usp-4 Ubiquitin carboxyl-terminal hydrolase, Caenorhabditis elegans

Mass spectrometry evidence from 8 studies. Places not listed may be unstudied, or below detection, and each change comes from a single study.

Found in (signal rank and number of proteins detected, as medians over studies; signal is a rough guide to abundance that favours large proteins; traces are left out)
embryo — rank 400 of 1900 (1 study)
whole body — rank 450 of 1800 (3 studies, 400 to 1200)
whole organism — rank 1100 of 4300 (2 studies, 1000 to 1200)
intestine — rank 1500 of 2200 (1 study)

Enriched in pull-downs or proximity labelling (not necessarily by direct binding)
UFD-3 TurboID pull-down vs no TurboID control, in streptavidin pull-downs from Caenorhabditis elegans worms: 3.9× (n=3)